**blos-2 (Biogenesis of lysosome-related organelles complex 1 subunit 2), Caenorhabditis elegans**

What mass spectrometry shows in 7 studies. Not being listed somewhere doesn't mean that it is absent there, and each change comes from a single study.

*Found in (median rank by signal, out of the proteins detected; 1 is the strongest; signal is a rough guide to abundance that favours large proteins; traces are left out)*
- young adult  #2200 of 5400 (1 study)
- whole organism  #2200 of 4800 (2 studies, 1400 to 2900)
- whole animal  #2200 of 4300 (1 study)
- whole body  #3000 of 5100 (3 studies, 2500 to 3500)

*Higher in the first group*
- whole adult C. elegans worms; day 5 vs day 1 of adulthood, wild type: 2.1x (n=4)
- whole adult C. elegans worms; day 15 vs day 1 of adulthood, wild type: 1.9x (n=4)
- whole adult Caenorhabditis elegans worms fed E. coli HT115; adult day 12 vs adult day 2, both control RNAi: 1.6x (n=5)